## Cap-specific mRNA (nucleoside-2'-O-)-methyltransferase 1 (CMTR1) in Bos taurus

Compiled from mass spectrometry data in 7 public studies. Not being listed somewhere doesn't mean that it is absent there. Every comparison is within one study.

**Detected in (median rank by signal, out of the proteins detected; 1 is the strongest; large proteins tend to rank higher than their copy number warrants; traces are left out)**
- 8-12 cell embryo — rank 1000 of 1600 (1 study)
- myoblasts — rank 1800 of 4800 (1 study)
- MDBK cells (Bos taurus with Caprine alphaherpesvirus 1) — rank 1600 of 3100 (1 study)
- arcuate nucleus — rank 1900 of 4300 (1 study)
- embryo — rank 1200 of 1700 (1 study)
- MDBK cells — rank 1700 of 3100 (1 study)
- testis — rank 2300 of 4400 (1 study)
- anterior pituitary — rank 2600 of 3800 (1 study)